Title: CHLRE_12g528000v5, CBS domain-containing protein, Chlamydomonas reinhardtii

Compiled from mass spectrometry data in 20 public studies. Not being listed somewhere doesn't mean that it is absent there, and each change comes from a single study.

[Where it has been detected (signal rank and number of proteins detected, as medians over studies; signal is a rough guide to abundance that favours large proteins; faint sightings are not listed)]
* cultured cells — no. 84 of 2300 (15 studies, middle half 66 to 100)

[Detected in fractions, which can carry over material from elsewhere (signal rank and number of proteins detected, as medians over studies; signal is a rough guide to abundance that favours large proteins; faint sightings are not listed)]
* cultured cells, membranes — no. 39 of 1800 (1 study)
* cilia — no. 77 of 1100 (1 study)
* cultured cells, thylakoids — no. 130 of 2200 (1 study)
* culture medium — no. 74 of 450 (1 study)
* cultured cells, cilia — no. 180 of 820 (1 study)
* cultured cells, extracellular vesicles — no. 260 of 1400 (1 study)